26S proteasome non-ATPase regulatory subunit 13 (PSMD13) in Sus scrofa

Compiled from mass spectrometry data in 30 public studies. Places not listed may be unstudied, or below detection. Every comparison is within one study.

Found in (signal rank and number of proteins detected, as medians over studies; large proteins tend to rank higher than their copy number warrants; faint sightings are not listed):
• pancreatic ductal organoids	#450 of 8300 (1 study)
• pituitary gland	#600 of 6400 (1 study)
• peripheral blood mononuclear cells	#460 of 2800 (1 study)
• granulosa cells	#580 of 3700 (2 studies, 290 to 880)
• skeletal muscle	#600 of 3000 (1 study)
• anterior pituitary cells	#890 of 6400 (1 study)
• proximal colon	#660 of 3500 (1 study)
• IPEC-J2 cells	#550 of 2000 (1 study)
• lung	#840 of 4600 (1 study)
• pancreas	#1100 of 6500 (2 studies, 890 to 1200)
• endometrium	#940 of 5100 (1 study)
• lung lower lobe	#770 of 3200 (1 study)
• lung upper lobe	#750 of 2900 (1 study)
• liver	#860 of 3700 (2 studies, 690 to 1000)
• lung	#930 of 4200 (2 studies, 810 to 1000)
• IPEC-J2 cells (Sus scrofa with Salmonella enterica)	#660 of 2100 (1 study)
• duodenum	#870 of 3500 (1 study)
• left atrium	#1100 of 5200 (1 study)
• sperm	#590 of 1500 (2 studies, 420 to 750)
• longissimus dorsi muscle	#1100 of 5100 (1 study)
• right atrium	#1100 of 5200 (1 study)
• cerebral cortex	#1100 of 4600 (1 study)
• caudate nucleus	#1200 of 5100 (1 study)
• artery	#750 of 2100 (1 study)
• kidney	#980 of 3300 (1 study)
• left ventricle	#1200 of 5000 (1 study)
• distal colon	#1000 of 3200 (1 study)
• right ventricle	#1400 of 5000 (1 study)
• jejunum	#1100 of 3500 (1 study)
• stomach pylorus	#1100 of 3000 (1 study)
• ileum	#1200 of 3300 (1 study)
• airway leukocytes	#990 of 2400 (1 study)
• heart left ventricle	#1300 of 3500 (1 study)
• sperm	#900 of 1700 (1 study)
• heart	#1100 of 2400 (1 study)
• fermented sausage (Sus scrofa with Lactococcus lactis)	#1100 of 1900 (1 study)
• vocal fold	#1000 of 1600 (1 study)
• cecum	#1600 of 3500 (1 study)
• breast	#1300 of 2200 (1 study)
• stomach fundus	#1600 of 2400 (1 study)

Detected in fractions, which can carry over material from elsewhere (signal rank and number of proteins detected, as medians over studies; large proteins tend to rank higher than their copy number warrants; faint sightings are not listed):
• artery, decellularized extracellular matrix	#690 of 2400 (1 study)

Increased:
• 6 months vs 0 months old, small-body Lijiang pigs — longissimus dorsi muscle of small-body Lijiang pigs — 1.6x (n=3)